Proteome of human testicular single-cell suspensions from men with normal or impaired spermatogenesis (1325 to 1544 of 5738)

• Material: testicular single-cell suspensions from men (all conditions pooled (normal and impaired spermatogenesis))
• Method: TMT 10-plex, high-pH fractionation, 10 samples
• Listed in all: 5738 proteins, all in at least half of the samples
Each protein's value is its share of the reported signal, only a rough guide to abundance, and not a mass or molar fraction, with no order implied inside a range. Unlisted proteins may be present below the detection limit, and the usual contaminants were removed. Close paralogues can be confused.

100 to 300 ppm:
ACAA1; ACAD9; ACTR3; ACTRT2; ADAD1; ADK; AGFG1; AKAP8L; ALYREF; ANKHD1; ARHGAP1; ARHGAP17; ARHGDIB; ARPC1A; ARPC5; ATP5PB; BAG2; BCAT2; BLVRA; BPNT1; BPTF; BROX; BSDC1; C1QBP; CA1; CABYR; CAND2; CAPZA1; CCDC47.
CDC27; CDC42BPB; CEP43; CETN1; CIMIP4; CLINT1; CLMN; CMTR1; COG6; COMT; CORO7; COTL1; CPPED1; CPSF7; CSNK2A1/CSNK2A3; CTNNBL1; CTPS1; CTSA; DIABLO; DIAPH2; DKC1; DNAJC8; DNMT1; DNPEP; ECHDC1; EDF1; EIF2B4; ELAPOR1; EWSR1.
FARSA; FKBP1A; FXR2; GBE1; GCLC; GLMN; GMPPB; GOLM2; GRHPR; GSR; GTPBP4; H1-3; H2AC1; H3-7; HAGH; HBD; HBS1L; HCFC2; HEXA; HEXB; HNRNPA0; HNRNPF; HPCAL1/HPCA; HTT; IFT88; IGF2BP1; IPO9; ITGAV; IVD.
KCTD12; KDM1A; KHDRBS3; KLC2; KPNA5; LANCL1; LEMD2; LGALS3; LIG3; LIMA1; LUC7L2; LUC7L3; LYPLA1; LZIC; MADD; MAN2C1; MAP2; MAT2A; ME1; MMUT; MOV10; NACA; NAXD; NDUFS3; NDUFV1; NIPSNAP3A; NIT2; NMT1; NOP2.
NUP155; NUP50; OCIAD1; OSBP; OXSR1; PBK; PCBP1; PDLIM5; PDPR; PDS5A; PFDN2; PFDN6; PGLS; PGM5; PIK3C3; PITPNB; PMPCA; PMPCB; POLDIP3; PPP6R1; PPP6R2; PPP6R3; PRKAR2B; PRMT9; PSMA4; PSMB1; PSMB6; PSMC6; PTGES2.
PTGR2; PTK2; PYGL; RAB5C; RALGPS2; RBBP6; RBM25; RBM27; RBM8A; RBP1; RECQL; RIMBP3/RIMBP3B/RIMBP3C; RNF214; ROPN1L; RPA2; RPL15; RPL17; RPL18; RPL23A; RPS11; RPS8; RSL1D1; SACM1L; SCAF4; SEC61A1; SGO2; SH3BGRL; SKIC8; SLC25A19.
SLC25A20; SLC4A1AP; SMS; SMU1; SNRPD2; SNX5; SPATA20; SPTA1; SRP54; SRPK2; SRSF6; STIM1; STX18; SUB1; SYCE1; TARDBP; TBCA; TBCD; TBCE; TECR; TEX10; THOC2; TM9SF3; TMED10; TMEM43; TMEM63B; TOLLIP; TP53I3; TRMT1L.
TTLL12; TUBB4A; TUBGCP3; UBE2L5; UBTF; UBXN4; UIMC1; UMPS; UQCRB; UQCRC1; UQCRFS1/UQCRFS1P1; USP34; VCX2/VCX3A/VCX/…; VPS4A; XPO4; YBX3; ZC3H18.